## Affinity capture of eYFP-tagged MVP1 from cryomilled Trypanosoma brucei in mild Brij-36 buffer

Procyclic Trypanosoma brucei cells expressing MVP1 fused to eYFP were frozen and ground under liquid nitrogen, then extracted in a low-salt buffer with the mild detergent Brij-36. Vault complexes were captured on anti-GFP nanobody beads and compared with the same procedure applied to untagged parental cells. T. brucei encodes three divergent major vault protein paralogs.

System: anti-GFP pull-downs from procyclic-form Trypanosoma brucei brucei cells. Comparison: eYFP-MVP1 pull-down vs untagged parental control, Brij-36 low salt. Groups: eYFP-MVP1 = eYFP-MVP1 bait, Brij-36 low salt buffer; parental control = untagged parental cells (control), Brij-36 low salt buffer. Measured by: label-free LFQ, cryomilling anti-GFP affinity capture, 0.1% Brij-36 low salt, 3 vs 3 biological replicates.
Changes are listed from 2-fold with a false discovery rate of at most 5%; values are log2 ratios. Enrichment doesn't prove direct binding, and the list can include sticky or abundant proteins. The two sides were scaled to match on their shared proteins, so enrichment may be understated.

Of 743 proteins tested, 38 were enriched.

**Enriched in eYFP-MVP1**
Tb927.4.310 (SPRY domain/HECT-domain (ubiquitin-transferase), putative): +2.2, 3/3 agree; Tb927.7.830 (telomerase-associated protein, putative): +2.1, 3/3 agree; Tb927.9.1770 (Zn-finger in Ran binding protein and others/SPRY domain/HECT-domain (ubiquitin-transferase), putative): +2.1, 3/3 agree; Tb927.7.4040 (hypothetical protein, conserved): +2.0, 3/3 agree; Tb927.11.10730 (SWI/SNF-related helicase, putative): +2.0, 3/3 agree; Tb927.1.1530 (STE group serine/threonine-protein kinase, putative): +1.9, 3/3 agree; Tb927.5.950 (monothiol glutaredoxin, putative): +1.8, 3/3 agree; Tb927.11.15990 (Nucleoporin NUP109): +1.7, 3/3 agree; Tb927.8.1840 (Sec7 domain containing protein, putative): +1.5, 3/3 agree; Tb927.1.1880 (WD40 repeat-containing protein): +1.5, 3/3 agree; Tb927.10.11660 (hypothetical protein, conserved): +1.3, 3/3 agree; Tb927.10.11690 (YEATS family, putative): +1.3, 3/3 agree.
Tb927.10.2000 (actin-like protein, putative): +1.3, 3/3 agree; Tb927.5.970 (class I transcription factor A, subunit 6): +1.2, 3/3 agree; Tb927.11.1390 (class I transcription factor A, subunit 1): +1.2, 3/3 agree; Tb927.3.1240 (Serine/threonine-protein phosphatase 2A, putative): +1.2, 3/3 agree; Tb927.6.2570 (SUMO-interacting motif-containing protein): +1.1, 3/3 agree; Tb927.4.1270 (ruvB-like DNA helicase, putative): +1.1, 3/3 agree; Tb927.11.10300 (hypothetical protein, conserved): +1.1, 3/3 agree; Tb927.11.1410 (class I transcription factor A, subunit 3): +1.1, 3/3 agree; Tb927.8.2290 (hypothetical protein, conserved): +1.1, 3/3 agree; Tb927.5.3590 (Putative zinc finger motif, C2HC5-type/ASCH domain containing protein, putative): +1.1, 3/3 agree; Tb927.11.9050 (p21-C-terminal region-binding protein, putative): +1.1, 3/3 agree; Tb927.3.3780 (tryparedoxin 1a, putative): +1.1, 3/3 agree.
Tb927.4.2000 (ruvB-like DNA helicase, putative): +1.1, 3/3 agree; Tb927.4.4560 (hypothetical protein, conserved): +1.0, 3/3 agree; Tb927.11.1700 (hypothetical protein, conserved): +1.0, 3/3 agree; Tb927.3.2230 (succinyl-CoA synthetase alpha subunit, putative): +1.0, 3/3 agree; Tb927.4.1330 (DNA topoisomerase IB, large subunit): +1.0, 3/3 agree; Tb927.8.1260 (Nucleolar protein 112): +1.0, 3/3 agree.

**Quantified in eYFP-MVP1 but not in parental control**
Tb927.5.4460 (Major vault protein): 3/3 replicates; Tb927.10.6310 (major vault protein, putative): 3/3 replicates; Tb927.10.1990 (major vault protein, putative): 3/3 replicates; Tb927.11.6630 (3-methylcrotonoyl-CoA carboxylase beta subunit, putative): 3/3 replicates; Tb927.8.1090: 3/3 replicates; Tb11.02.5410b (ubiquitin activating enzyme, putative): 3/3 replicates; Tb927.11.5520 (triosephosphate isomerase): 3/3 replicates; Tb927.10.6230 (MORN repeat containing protein): 3/3 replicates.

All three major vault protein paralogs were found only in the tagged-bait captures, consistent with their assembly into a single shell. Telomerase-associated protein TEP1 is among the strongest enriched proteins, matching its role as a vault component elsewhere. Two HECT-domain ubiquitin ligases and several class I transcription factor A subunits also co-purify under these gentle conditions.